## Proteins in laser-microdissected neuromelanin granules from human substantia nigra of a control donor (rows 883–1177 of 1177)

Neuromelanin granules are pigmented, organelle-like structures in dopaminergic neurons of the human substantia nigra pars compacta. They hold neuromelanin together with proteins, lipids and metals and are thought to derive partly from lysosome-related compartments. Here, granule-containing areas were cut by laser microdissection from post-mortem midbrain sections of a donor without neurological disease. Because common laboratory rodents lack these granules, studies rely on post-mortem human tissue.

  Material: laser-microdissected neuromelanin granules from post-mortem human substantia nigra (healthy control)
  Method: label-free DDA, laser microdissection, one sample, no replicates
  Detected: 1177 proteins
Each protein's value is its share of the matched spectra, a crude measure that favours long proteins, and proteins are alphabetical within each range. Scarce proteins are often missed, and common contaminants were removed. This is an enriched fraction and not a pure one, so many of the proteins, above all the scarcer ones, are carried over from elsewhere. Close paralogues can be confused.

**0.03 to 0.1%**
  ABHD12, Lysophosphatidylserine lipase ABHD12 [Q8N2K0] [usual location: endoplasmic reticulum]
  ACSL3, Fatty acid CoA ligase Acsl3 [O95573] [usual location: mitochondrion and peroxisome]
  ARPC1A, Actin-related protein 2/3 complex subunit 1A [Q92747] [usual location: cytoplasm and cytoskeleton]
  ATP2B1, Plasma membrane calcium-transporting ATPase 1 [P20020] [usual location: cell membrane and basolateral cell membrane]
  CAB39, Calcium-binding protein 39 [Q9Y376] [usual location: cytoplasm]
  CAPNS1, Calpain small subunit 1 [P04632] [usual location: cytoplasm and cell membrane]
  CAPRIN1, Caprin-1 [Q14444] [usual location: cytoplasm and cytoplasmic ribonucleoprotein granule]
  CARS1, Cysteine--tRNA ligase, cytoplasmic [P49589] [usual location: cytoplasm]
  CCDC6, Coiled-coil domain-containing protein 6 [Q16204] [usual location: cytoplasm and cytoskeleton]
  CDC42, Cell division control protein 42 homolog [P60953] [usual location: cell membrane and cytoplasm]
  CDK5, Cyclin-dependent kinase 5 [Q00535] [usual location: cytoplasm and nucleus]
  COPS7A, COP9 signalosome complex subunit 7a [Q9UBW8] [usual location: cytoplasm and nucleus]
  CST3, Cystatin-C [P01034] [usual location: secreted]
  DNAJC5, DnaJ homolog subfamily C member 5 [Q9H3Z4] [usual location: cytoplasm and cytosol]
  EEA1, Early endosome antigen 1 [Q15075] [usual location: cytoplasm and early endosome membrane]
  EIF3L, Eukaryotic translation initiation factor 3 subunit L [Q9Y262] [usual location: cytoplasm]
  ETF1, Eukaryotic peptide chain release factor subunit 1 [P62495] [usual location: cytoplasm]
  GATD3, Glutamine amidotransferase-like class 1 domain-containing protein 3, mitochondrial [P0DPI2] [usual location: mitochondrion]
  GPS1, COP9 signalosome complex subunit 1 [Q13098] [usual location: cytoplasm and nucleus]
  HABP4, Intracellular hyaluronan-binding protein 4 [Q5JVS0] [usual location: nucleus and cytoplasm]
  HEPACAM, Hepatic and glial cell adhesion molecule [Q14CZ8] [usual location: cytoplasm and cell membrane]
  HINT1, Adenosine 5'-monophosphoramidase HINT1 [P49773] [usual location: cytoplasm and nucleus]
  HNRNPL, Heterogeneous nuclear ribonucleoprotein L [P14866] [usual location: nucleus and nucleoplasm]
  ME2, NAD-dependent malic enzyme, mitochondrial [P23368] [usual location: mitochondrion]
  MTHFD1, C-1-tetrahydrofolate synthase, cytoplasmic [P11586] [usual location: cytoplasm]
  NCLN, BOS complex subunit NCLN [Q969V3] [usual location: endoplasmic reticulum]
  NDUFA12, NADH dehydrogenase [ubiquinone] 1 alpha subcomplex subunit 12 [Q9UI09] [usual location: mitochondrion]
  NDUFA13, NADH dehydrogenase [ubiquinone] 1 alpha subcomplex subunit 13 [Q9P0J0] [usual location: mitochondrion and nucleus]
  NFS1, Cysteine desulfurase [Q9Y697] [usual location: mitochondrion and cytoplasm]
  PBXIP1, Pre-B-cell leukemia transcription factor-interacting protein 1 [Q96AQ6] [usual location: cytoplasm and cytoskeleton]
  PCCB, Propionyl-CoA carboxylase beta chain, mitochondrial [P05166] [usual location: mitochondrion]
  PGM2L1, Glucose 1,6-bisphosphate synthase [Q6PCE3] [usual location: cytoplasm and cytosol]
  PIP4P2, Type 2 phosphatidylinositol 4,5-bisphosphate 4-phosphatase [Q8N4L2] [usual location: late endosome membrane and lysosome]
  PNPO, Pyridoxine-5'-phosphate oxidase [Q9NVS9]
  PPP2R5E, Serine/threonine-protein phosphatase 2A 56 kDa regulatory subunit epsilon isoform [Q16537] [usual location: cytoplasm]
  PREPL, Prolyl endopeptidase-like [Q4J6C6] [usual location: cytoplasm and cytosol]
  PRKAR1A, cAMP-dependent protein kinase type I-alpha regulatory subunit [P10644] [usual location: cell membrane]
  PSMA2, Proteasome subunit alpha type-2 [P25787] [usual location: cytoplasm and nucleus]
  PSMB5, Proteasome subunit beta type-5 [P28074] [usual location: cytoplasm and nucleus]
  PSMC6, 26S proteasome regulatory subunit 10B [P62333] [usual location: cytoplasm and nucleus]
  PSMD1, 26S proteasome non-ATPase regulatory subunit 1 [Q99460]
  PTPN11, Tyrosine-protein phosphatase non-receptor type 11 [Q06124] [usual location: cytoplasm and nucleus]
  RALA, Ras-related protein Ral-A [P11233] [usual location: cell membrane and cleavage furrow]
  RPL32, Large ribosomal subunit protein eL32 [P62910] [usual location: cytoplasm]
  SDHB, Succinate dehydrogenase [ubiquinone] iron-sulfur subunit, mitochondrial [P21912] [usual location: mitochondrion]
  SH3BGRL, Adapter SH3BGRL [O75368] [usual location: cytoplasm and cytosol]
  SH3GLB2, Endophilin-B2 [Q9NR46] [usual location: cytoplasm]
  SLC12A5, Solute carrier family 12 member 5 [Q9H2X9] [usual location: cell membrane and cell projection]
  SLC8A2, Sodium/calcium exchanger 2 [Q9UPR5] [usual location: cell membrane and basolateral cell membrane]
  SRP68, Signal recognition particle subunit SRP68 [Q9UHB9] [usual location: cytoplasm and nucleus]
  SSBP1, Single-stranded DNA-binding protein, mitochondrial [Q04837] [usual location: mitochondrion]
  TMED9, Transmembrane emp24 domain-containing protein 9 [Q9BVK6] [usual location: endoplasmic reticulum and Golgi]
  TMEM30A, Cell cycle control protein 50A [Q9NV96] [usual location: membrane and cell membrane]
  UBAP2L, Ubiquitin-associated protein 2-like [Q14157] [usual location: nucleus and chromosome]
  UBE2N, Ubiquitin-conjugating enzyme E2 N [P61088] [usual location: nucleus and cytoplasm]
  UGGT1, UDP-glucose:glycoprotein glucosyltransferase 1 [Q9NYU2] [usual location: endoplasmic reticulum]

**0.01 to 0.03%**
  ACAA2, 3-ketoacyl-CoA thiolase, mitochondrial [P42765] [usual location: mitochondrion]
  ACAD9, Complex I assembly factor ACAD9, mitochondrial [Q9H845] [usual location: mitochondrion]
  ACADM, Medium-chain specific acyl-CoA dehydrogenase, mitochondrial [P11310] [usual location: mitochondrion]
  ACBD3, Golgi resident protein GCP60 [Q9H3P7] [usual location: Golgi and mitochondrion]
  ACHE, Acetylcholinesterase [P22303] [usual location: synapse and secreted]
  ACO1, Cytoplasmic aconitate hydratase [P21399] [usual location: cytoplasm and cytosol]
  ACOT13, Acyl-coenzyme A thioesterase 13 [Q9NPJ3] [usual location: cytoplasm and cytosol]
  ACOT9, Acyl-coenzyme A thioesterase 9, mitochondrial [Q9Y305] [usual location: mitochondrion]
  ACTR10, Actin-related protein 10 [Q9NZ32] [usual location: cytoplasm and cytoskeleton]
  AGK, Acylglycerol kinase, mitochondrial [Q53H12] [usual location: mitochondrion]
  AHCY, Adenosylhomocysteinase [P23526] [usual location: cytoplasm and melanosome]
  ALAD, Delta-aminolevulinic acid dehydratase [P13716] [usual location: cytoplasm and cytosol]
  APBA1, Amyloid-beta A4 precursor protein-binding family A member 1 [Q02410] [usual location: cytoplasm and perinuclear region]
  APP, Amyloid-beta precursor protein [P05067] [usual location: cell membrane and membrane]
  AQP1, Aquaporin-1 [P29972] [usual location: cell membrane]
  ARRB1, Beta-arrestin-1 [P49407] [usual location: cytoplasm and nucleus]
  ARSA, Arylsulfatase A [P15289] [usual location: endoplasmic reticulum and lysosome]
  ASNS, Asparagine synthetase [glutamine-hydrolyzing] [P08243]
  ATAD3A, ATPase family AAA domain-containing protein 3A [Q9NVI7] [usual location: mitochondrion]
  ATP13A2, Polyamine-transporting ATPase 13A2 [Q9NQ11] [usual location: lysosome and late endosome membrane]
  BCAP31, B-cell receptor-associated protein 31 [P51572] [usual location: endoplasmic reticulum]
  BSCL2, Seipin [Q96G97] [usual location: endoplasmic reticulum and lipid droplet]
  BSG, Basigin [P35613] [usual location: melanosome and cell membrane]
  BZW1, eIF5-mimic protein 2 [Q7L1Q6]
  C4B, Complement C4-B [P0C0L5] [usual location: secreted and synapse]
  CAP2, Adenylyl cyclase-associated protein 2 [P40123] [usual location: cell membrane]
  CAPG, Macrophage-capping protein [P40121] [usual location: nucleus and cytoplasm]
  CAPRIN2, Caprin-2 [Q6IMN6] [usual location: cytoplasm and mitochondrion]
  CAPZB, F-actin-capping protein subunit beta [P47756] [usual location: cytoplasm and cytoskeleton]
  CHCHD6, MICOS complex subunit MIC25 [Q9BRQ6] [usual location: mitochondrion]
  CISD2, CDGSH iron-sulfur domain-containing protein 2 [Q8N5K1] [usual location: endoplasmic reticulum and mitochondrion]
  CLCN7, H(+)/Cl(-) exchange transporter 7 [P51798] [usual location: lysosome]
  CLPTM1L, Lipid scramblase CLPTM1L [Q96KA5] [usual location: endoplasmic reticulum]
  CLVS2, Clavesin-2 [Q5SYC1] [usual location: Golgi and cytoplasmic vesicle]
  CMPK1, UMP-CMP kinase [P30085] [usual location: nucleus and cytoplasm]
  CNPY2, Protein canopy homolog 2 [Q9Y2B0] [usual location: endoplasmic reticulum]
  CNRIP1, CB1 cannabinoid receptor-interacting protein 1 [Q96F85]
  COPE, Coatomer subunit epsilon [O14579] [usual location: cytoplasm and Golgi]
  COPS4, COP9 signalosome complex subunit 4 [Q9BT78] [usual location: cytoplasm and nucleus]
  COX7A2, Cytochrome c oxidase subunit 7A2, mitochondrial [P14406] [usual location: mitochondrion]
  CPEB3, Cytoplasmic polyadenylation element-binding protein 3 [Q8NE35] [usual location: cytoplasm and nucleus]
  CPLX2, Complexin-2 [Q6PUV4] [usual location: cytoplasm and cytosol]
  CPT1A, Carnitine O-palmitoyltransferase 1, liver isoform [P50416] [usual location: mitochondrion]
  CPT2, Carnitine O-palmitoyltransferase 2, mitochondrial [P23786] [usual location: mitochondrion]
  CTSZ, Cathepsin Z [Q9UBR2] [usual location: lysosome]
  CYB5R1, NADH-cytochrome b5 reductase 1 [Q9UHQ9] [usual location: membrane]
  DAD1, Dolichyl-diphosphooligosaccharide--protein glycosyltransferase subunit DAD1 [P61803] [usual location: endoplasmic reticulum]
  DBNL, Drebrin-like protein [Q9UJU6] [usual location: cytoplasm and cytoskeleton]
  DCTN3, Dynactin subunit 3 [O75935] [usual location: cytoplasm and cytoskeleton]
  DIABLO, Diablo IAP-binding mitochondrial protein [Q9NR28] [usual location: mitochondrion and cytoplasm]
  DNAJA4, DnaJ homolog subfamily A member 4 [Q8WW22] [usual location: membrane]
  DNAJB11, DnaJ homolog subfamily B member 11 [Q9UBS4] [usual location: endoplasmic reticulum]
  DNAJB4, DnaJ homolog subfamily B member 4 [Q9UDY4] [usual location: cytoplasm and cell membrane]
  DYNC1LI1, Cytoplasmic dynein 1 light intermediate chain 1 [Q9Y6G9] [usual location: cytoplasm and chromosome]
  DYNLL2, Dynein light chain 2, cytoplasmic [Q96FJ2] [usual location: cytoplasm and cytoskeleton]
  ECSIT, Evolutionarily conserved signaling intermediate in Toll pathway, mitochondrial [Q9BQ95] [usual location: cytoplasm and nucleus]
  EIF2B4, Translation initiation factor eIF2B subunit delta [Q9UI10] [usual location: cytoplasm and cytosol]
  EIF2S2, Eukaryotic translation initiation factor 2 subunit 2 [P20042] [usual location: cytoplasm and cytosol]
  EIF3E, Eukaryotic translation initiation factor 3 subunit E [P60228] [usual location: cytoplasm and nucleus]
  EIF3G, Eukaryotic translation initiation factor 3 subunit G [O75821] [usual location: cytoplasm and nucleus]
  EIF3I, Eukaryotic translation initiation factor 3 subunit I [Q13347] [usual location: cytoplasm]
  EIF4G2, Eukaryotic translation initiation factor 4 gamma 2 [P78344]
  ELOB, Elongin-B [Q15370] [usual location: nucleus]
  EMC1, ER membrane protein complex subunit 1 [Q8N766] [usual location: endoplasmic reticulum]
  EMC2, ER membrane protein complex subunit 2 [Q15006] [usual location: endoplasmic reticulum]
  EMC7, Endoplasmic reticulum membrane protein complex subunit 7 [Q9NPA0] [usual location: endoplasmic reticulum]
  ENDOD1, Endonuclease domain-containing 1 protein [O94919] [usual location: secreted]
  ENOPH1, Enolase-phosphatase E1 [Q9UHY7] [usual location: cytoplasm and nucleus]
  ERLIN2, Erlin-2 [O94905] [usual location: endoplasmic reticulum]
  ERMN, Ermin [Q8TAM6] [usual location: cytoplasm and cytoskeleton]
  ESYT1, Extended synaptotagmin-1 [Q9BSJ8] [usual location: endoplasmic reticulum and cell membrane]
  EXOC4, Exocyst complex component 4 [Q96A65] [usual location: midbody and midbody ring]
  FAM162A, Protein FAM162A [Q96A26] [usual location: mitochondrion]
  FAM169A, Soluble lamin-associated protein of 75 kDa [Q9Y6X4] [usual location: nucleus]
  FAM98A, Protein FAM98A [Q8NCA5]
  FDPS, Farnesyl pyrophosphate synthase [P14324] [usual location: cytoplasm]
  FGB, Fibrinogen beta chain [P02675] [usual location: secreted]
  FKBP15, FK506-binding protein 15 [Q5T1M5] [usual location: cytoplasm and cell projection]
  FUBP1, Far upstream element-binding protein 1 [Q96AE4] [usual location: nucleus]
  FUS, RNA-binding protein FUS [P35637] [usual location: nucleus]
  GABARAPL2, Gamma-aminobutyric acid receptor-associated protein-like 2 [P60520] [usual location: cytoplasmic vesicle and autophagosome]
  GLOD4, Glyoxalase domain-containing protein 4 [Q9HC38] [usual location: mitochondrion]
  GNAS, Guanine nucleotide-binding protein G(s) subunit alpha isoforms short [P63092] [usual location: cell membrane]
  GNAZ, Guanine nucleotide-binding protein G(z) subunit alpha [P19086] [usual location: membrane]
  GNB5, Guanine nucleotide-binding protein subunit beta-5 [O14775] [usual location: membrane]
  GOLGA2, Golgin subfamily A member 2 [Q08379] [usual location: Golgi and endoplasmic reticulum]
  GOLGB1, Golgin subfamily B member 1 [Q14789] [usual location: Golgi]
  GPM6A, Neuronal membrane glycoprotein M6-a [P51674] [usual location: cell membrane and cell projection]
  GRHPR, Glyoxylate reductase/hydroxypyruvate reductase [Q9UBQ7]
  GSK3A, Glycogen synthase kinase-3 alpha [P49840]
  H3-7, Histone H3-7 [Q5TEC6] [usual location: nucleus and chromosome]
  HADH, Hydroxyacyl-coenzyme A dehydrogenase, mitochondrial [Q16836] [usual location: mitochondrion]
  HAPLN4, Hyaluronan and proteoglycan link protein 4 [Q86UW8] [usual location: secreted and extracellular space]
  HDHD2, Haloacid dehalogenase-like hydrolase domain-containing protein 2 [Q9H0R4]
  HIBADH, 3-hydroxyisobutyrate dehydrogenase, mitochondrial [P31937] [usual location: mitochondrion]
  HIGD1A, HIG1 domain family member 1A, mitochondrial [Q9Y241] [usual location: mitochondrion]
  HINT2, Adenosine 5'-monophosphoramidase HINT2 [Q9BX68] [usual location: mitochondrion]
  HMOX2, Heme oxygenase 2 [P30519] [usual location: microsome membrane and endoplasmic reticulum]
  HNRNPA0, Heterogeneous nuclear ribonucleoprotein A0 [Q13151] [usual location: nucleus]
  HNRNPH3, Heterogeneous nuclear ribonucleoprotein H3 [P31942] [usual location: nucleus]
  HPCA, Neuron-specific calcium-binding protein hippocalcin [P84074] [usual location: cytoplasm and cytosol]
  HPX, Hemopexin [P02790] [usual location: secreted]
  HSDL1, Inactive hydroxysteroid dehydrogenase-like protein 1 [Q3SXM5] [usual location: mitochondrion]
  IPO7, Importin-7 [O95373] [usual location: cytoplasm and nucleus]
  IVD, Isovaleryl-CoA dehydrogenase, mitochondrial [P26440] [usual location: mitochondrion]
  KHDRBS1, KH domain-containing, RNA-binding, signal transduction-associated protein 1 [Q07666] [usual location: nucleus and cytoplasm]
  KIF3A, Kinesin-like protein KIF3A [Q9Y496] [usual location: cytoplasm and cytoskeleton]
  KPNA4, Importin subunit alpha-3 [O00629] [usual location: cytoplasm and nucleus]
  LAMP1, Lysosome-associated membrane glycoprotein 1 [P11279] [usual location: lysosome and endosome membrane]
  LAMTOR2, Ragulator complex protein LAMTOR2 [Q9Y2Q5] [usual location: late endosome membrane and lysosome]
  LARP1, La-related protein 1 [Q6PKG0] [usual location: cytoplasm and cytoplasmic granule]
  LDHD, Probable D-lactate dehydrogenase, mitochondrial [Q86WU2] [usual location: mitochondrion]
  LGALS3BP, Galectin-3-binding protein [Q08380] [usual location: secreted and extracellular space]
  LNPK, Endoplasmic reticulum junction formation protein lunapark [Q9C0E8] [usual location: endoplasmic reticulum]
  LTA4H, Leukotriene A-4 hydrolase [P09960] [usual location: cytoplasm]
  M6PR, Cation-dependent mannose-6-phosphate receptor [P20645] [usual location: lysosome]
  MACROH2A1, Core histone macro-H2A.1 [O75367] [usual location: nucleus and chromosome]
  MAP2K2, Dual specificity mitogen-activated protein kinase kinase 2 [P36507] [usual location: cytoplasm and membrane]
  MAT2A, S-adenosylmethionine synthase isoform type-2 [P31153]
  MFF, Mitochondrial fission factor [Q9GZY8] [usual location: mitochondrion and peroxisome]
  MOAP1, Modulator of apoptosis 1 [Q96BY2] [usual location: cytoplasm and cytosol]
  MPC2, Mitochondrial pyruvate carrier 2 [O95563] [usual location: mitochondrion]
  MRPL13, Large ribosomal subunit protein uL13m [Q9BYD1] [usual location: mitochondrion]
  MRPL37, Large ribosomal subunit protein mL37 [Q9BZE1] [usual location: mitochondrion]
  MRPL38, Large ribosomal subunit protein mL38 [Q96DV4] [usual location: mitochondrion]
  MRPL39, Large ribosomal subunit protein mL39 [Q9NYK5] [usual location: mitochondrion]
  MTCH1, Mitochondrial carrier homolog 1 [Q9NZJ7] [usual location: mitochondrion]
  MVP, Major vault protein [Q14764] [usual location: cytoplasm and nucleus]
  MYEF2, Myelin expression factor 2 [Q9P2K5] [usual location: nucleus]
  MYH14, Myosin-14 [Q7Z406]
  NAMPT, Nicotinamide phosphoribosyltransferase [P43490] [usual location: nucleus and cytoplasm]
  NAXE, NAD(P)H-hydrate epimerase [Q8NCW5] [usual location: mitochondrion and secreted]
  NDRG4, Protein NDRG4 [Q9ULP0] [usual location: cytoplasm and cytosol]
  NDUFA4, Cytochrome c oxidase subunit NDUFA4 [O00483] [usual location: mitochondrion]
  NDUFA5, NADH dehydrogenase [ubiquinone] 1 alpha subcomplex subunit 5 [Q16718] [usual location: mitochondrion]
  NDUFA8, NADH dehydrogenase [ubiquinone] 1 alpha subcomplex subunit 8 [P51970] [usual location: mitochondrion]
  NDUFS4, NADH dehydrogenase [ubiquinone] iron-sulfur protein 4, mitochondrial [O43181] [usual location: mitochondrion]
  NDUFS8, NADH dehydrogenase [ubiquinone] iron-sulfur protein 8, mitochondrial [O00217] [usual location: mitochondrion]
  NEMF, Ribosome quality control complex subunit NEMF [O60524] [usual location: cytoplasm and cytosol]
  NHLRC3, NHL repeat-containing protein 3 [Q5JS37] [usual location: secreted]
  NME2, Nucleoside diphosphate kinase B [P22392] [usual location: cytoplasm and cell projection]
  NOP58, Nucleolar protein 58 [Q9Y2X3] [usual location: nucleus and nucleolus]
  NRBP1, Nuclear receptor-binding protein [Q9UHY1] [usual location: cytoplasm and cell cortex]
  NRGN, Neurogranin [Q92686]
  NUDT5, ADP-sugar pyrophosphatase [Q9UKK9] [usual location: nucleus]
  OGT, UDP-N-acetylglucosamine--peptide N-acetylglucosaminyltransferase 110 kDa subunit [O15294] [usual location: nucleus and cytoplasm]
  OMG, Oligodendrocyte-myelin glycoprotein [P23515] [usual location: cell membrane]
  PALM, Paralemmin-1 [O75781] [usual location: cell membrane and cell projection]
  PARP1, Poly [ADP-ribose] polymerase 1 [P09874] [usual location: chromosome and nucleus]
  PCP4, Calmodulin regulator protein PCP4 [P48539]
  PCYOX1L, Prenylcysteine oxidase 1-like [Q8NBM8] [usual location: secreted]
  PDAP1, 28 kDa heat- and acid-stable phosphoprotein [Q13442]
  PDCD6IP, Programmed cell death 6-interacting protein [Q8WUM4] [usual location: cytoplasm and cytosol]
  PEPD, Xaa-Pro dipeptidase [P12955]
  PHYHIP, Phytanoyl-CoA hydroxylase-interacting protein [Q92561]
  PHYHIPL, Phytanoyl-CoA hydroxylase-interacting protein-like [Q96FC7]
  PI4K2A, Phosphatidylinositol 4-kinase type 2-alpha [Q9BTU6] [usual location: Golgi and membrane raft]
  PLBD2, Putative phospholipase B-like 2 [Q8NHP8] [usual location: lysosome]
  PNMA1, Paraneoplastic antigen Ma1 [Q8ND90] [usual location: nucleus and nucleolus]
  PON2, Serum paraoxonase/arylesterase 2 [Q15165] [usual location: membrane]
  PPP3R1, Calcineurin subunit B type 1 [P63098] [usual location: cytoplasm and cytosol]
  PRKAR2A, cAMP-dependent protein kinase type II-alpha regulatory subunit [P13861] [usual location: cytoplasm and cell membrane]
  PRPF19, Pre-mRNA-processing factor 19 [Q9UMS4] [usual location: nucleus and nucleoplasm]
  PRPSAP2, Phosphoribosyl pyrophosphate synthase-associated protein 2 [O60256]
  PSMA1, Proteasome subunit alpha type-1 [P25786] [usual location: cytoplasm and nucleus]
  PSMA3, Proteasome subunit alpha type-3 [P25788] [usual location: cytoplasm and nucleus]
  PSMB3, Proteasome subunit beta type-3 [P49720] [usual location: cytoplasm and nucleus]
  PSMC5, 26S proteasome regulatory subunit 8 [P62195] [usual location: cytoplasm and nucleus]
  PSMD7, 26S proteasome non-ATPase regulatory subunit 7 [P51665]
  PSPC1, Paraspeckle component 1 [Q8WXF1] [usual location: nucleus and nucleolus]
  PTGDS, Prostaglandin-H2 D-isomerase [P41222] [usual location: rough endoplasmic reticulum and nucleus]
  PTPA, Serine/threonine-protein phosphatase 2A activator [Q15257] [usual location: cytoplasm and nucleus]
  RAB35, Ras-related protein Rab-35 [Q15286] [usual location: cell membrane and membrane]
  RAB39B, Ras-related protein Rab-39B [Q96DA2] [usual location: cell membrane and cytoplasmic vesicle membrane]
  RAB4B, Ras-related protein Rab-4B [P61018] [usual location: cell membrane and early endosome membrane]
  RAB5A, Ras-related protein Rab-5A [P20339] [usual location: cell membrane and early endosome membrane]
  RAB5B, Ras-related protein Rab-5B [P61020] [usual location: cell membrane and early endosome membrane]
  RAD23B, UV excision repair protein RAD23 homolog B [P54727] [usual location: nucleus and cytoplasm]
  RAN, GTP-binding nuclear protein Ran [P62826] [usual location: nucleus and cytoplasm]
  RANGAP1, Ran GTPase-activating protein 1 [P46060] [usual location: cytoplasm and nucleus]
  RAP2A, Ras-related protein Rap-2a [P10114] [usual location: midbody and cell projection]
  RDH11, Retinol dehydrogenase 11 [Q8TC12] [usual location: endoplasmic reticulum]
  RHOA, Transforming protein RhoA [P61586] [usual location: cell membrane and cytoplasm]
  RHOT1, Mitochondrial Rho GTPase 1 [Q8IXI2] [usual location: mitochondrion]
  RPL26, Large ribosomal subunit protein uL24 [P61254] [usual location: cytoplasm]
  RPL28, Large ribosomal subunit protein eL28 [P46779] [usual location: cytoplasm]
  RPL35A, Large ribosomal subunit protein eL33 [P18077] [usual location: cytoplasm]
  RPL36, Large ribosomal subunit protein eL36 [Q9Y3U8] [usual location: cytoplasm and cytosol]
  RPS27, Small ribosomal subunit protein eS27 [P42677] [usual location: cytoplasm and nucleus]
  RRAGC, Ras-related GTP-binding protein C [Q9HB90] [usual location: cytoplasm and nucleus]
  SAFB, Scaffold attachment factor B1 [Q15424] [usual location: nucleus]
  SARS2, Serine--tRNA ligase, mitochondrial [Q9NP81] [usual location: mitochondrion]
  SCPEP1, Retinoid-inducible serine carboxypeptidase [Q9HB40] [usual location: secreted]
  SEPTIN6, Septin-6 [Q14141] [usual location: cytoplasm and cytoskeleton]
  SEPTIN9, Septin-9 [Q9UHD8] [usual location: cytoplasm and cytoskeleton]
  SERPINB6, Serpin B6 [P35237] [usual location: cytoplasm]
  SF3B3, Splicing factor 3B subunit 3 [Q15393] [usual location: nucleus]
  SGSH, N-sulphoglucosamine sulphohydrolase [P51688] [usual location: lysosome]
  SHTN1, Shootin-1 [A0MZ66] [usual location: perikaryon and cell projection]
  SLIRP, SRA stem-loop-interacting RNA-binding protein, mitochondrial [Q9GZT3] [usual location: mitochondrion and nucleus]
  SNU13, NHP2-like protein 1 [P55769] [usual location: nucleus and nucleolus]
  SPAG9, C-Jun-amino-terminal kinase-interacting protein 4 [O60271] [usual location: cytoplasm and perinuclear region]
  SRI, Sorcin [P30626] [usual location: cytoplasm and sarcoplasmic reticulum membrane]
  SRP72, Signal recognition particle subunit SRP72 [O76094] [usual location: cytoplasm and endoplasmic reticulum]
  SRPK2, SRSF protein kinase 2 [P78362] [usual location: cytoplasm and nucleus]
  SRPRB, Signal recognition particle receptor subunit beta [Q9Y5M8] [usual location: endoplasmic reticulum]
  SRSF3, Serine/arginine-rich splicing factor 3 [P84103] [usual location: nucleus and cytoplasm]
  SSR1, Translocon-associated protein subunit alpha [P43307] [usual location: endoplasmic reticulum]
  SSR4, Translocon-associated protein subunit delta [P51571] [usual location: endoplasmic reticulum]
  STMN1, Stathmin [P16949] [usual location: cytoplasm and cytoskeleton]
  STX12, Syntaxin-12 [Q86Y82] [usual location: endosome membrane and Golgi]
  SUCLG1, Succinate--CoA ligase [ADP/GDP-forming] subunit alpha, mitochondrial [P53597] [usual location: mitochondrion]
  SYN3, Synapsin-3 [O14994] [usual location: cytoplasmic vesicle and secretory vesicle]
  TARS3, Threonine--tRNA ligase 2, cytoplasmic [A2RTX5] [usual location: cytoplasm and nucleus]
  TLN2, Talin-2 [Q9Y4G6] [usual location: cytoplasm and cell junction]
  TMED10, Transmembrane emp24 domain-containing protein 10 [P49755] [usual location: endoplasmic reticulum and Golgi]
  TMT1A, Thiol S-methyltransferase TMT1A [Q9H8H3] [usual location: lipid droplet and endoplasmic reticulum]
  TMX3, Protein disulfide-isomerase TMX3 [Q96JJ7] [usual location: endoplasmic reticulum]
  TNPO1, Transportin-1 [Q92973] [usual location: cytoplasm and nucleus]
  TNPO2, Transportin-2 [O14787] [usual location: cytoplasm and nucleus]
  TOMM22, Mitochondrial import receptor subunit TOM22 homolog [Q9NS69] [usual location: mitochondrion]
  TOMM40, Mitochondrial import receptor subunit TOM40 homolog [O96008] [usual location: mitochondrion]
  TPD52, Tumor protein D52 [P55327]
  TPM4, Tropomyosin alpha-4 chain [P67936] [usual location: cytoplasm and cytoskeleton]
  TPR, Nucleoprotein TPR [P12270] [usual location: nucleus and nuclear pore complex]
  TRIM28, Transcription intermediary factor 1-beta [Q13263] [usual location: nucleus]
  TSN, Translin [Q15631] [usual location: cytoplasm and nucleus]
  TXN, Thioredoxin [P10599] [usual location: nucleus and cytoplasm]
  TXNDC5, Thioredoxin domain-containing protein 5 [Q8NBS9] [usual location: endoplasmic reticulum]
  UBE2L3, Ubiquitin-conjugating enzyme E2 L3 [P68036] [usual location: nucleus and cytoplasm]
  UQCR10, Cytochrome b-c1 complex subunit 9 [Q9UDW1] [usual location: mitochondrion]
  UQCRQ, Cytochrome b-c1 complex subunit 8 [O14949] [usual location: mitochondrion]
  VGF, Neurosecretory protein VGF [O15240] [usual location: secreted and cytoplasmic vesicle]
  VPS26A, Vacuolar protein sorting-associated protein 26A [O75436] [usual location: cytoplasm and endosome membrane]
  VPS29, Vacuolar protein sorting-associated protein 29 [Q9UBQ0] [usual location: cytoplasm and membrane]
  VPS51, Vacuolar protein sorting-associated protein 51 homolog [Q9UID3] [usual location: Golgi and recycling endosome]
  WARS1, Tryptophan--tRNA ligase, cytoplasmic [P23381] [usual location: cytoplasm]
  YTHDF3, YTH domain-containing family protein 3 [Q7Z739] [usual location: cytoplasm and cytosol]
  ZW10, Centromere/kinetochore protein zw10 homolog [O43264] [usual location: cytoplasm and endoplasmic reticulum]